# sigF – RNA polymerase sigma-F factor in Bacillus subtilis

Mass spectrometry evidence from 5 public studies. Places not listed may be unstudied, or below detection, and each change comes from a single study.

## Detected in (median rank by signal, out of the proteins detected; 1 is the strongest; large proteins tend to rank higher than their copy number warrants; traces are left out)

• spores — #630 of 1800 (1 study)
• spores and germinating cells — #940 of 1500 (1 study)
• cultured cells — #1300 of 2200 (1 study)

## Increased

• Bacillus subtilis PY79 wild-type cells | 3% ethanol (60 min) vs untreated | quantified only in WT ethanol (n=3)
• Bacillus subtilis PY79 cells with clean deletion of rsbRA-rsbS and all other stressosome components | 3% ethanol (60 min) vs untreated, in stressosome deletion strain | quantified only in Deletion ethanol (n=3)
• pellicle biofilm of Bacillus subtilis NCIB 3610 | 20 h vs 8 h of biofilm growth | 2.2× (n=3)

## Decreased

• Bacillus subtilis cultures grown in LB medium at 37 °C | ymcA deletion vs wild type, before heat shock | quantified only in WT 0 min (n=3)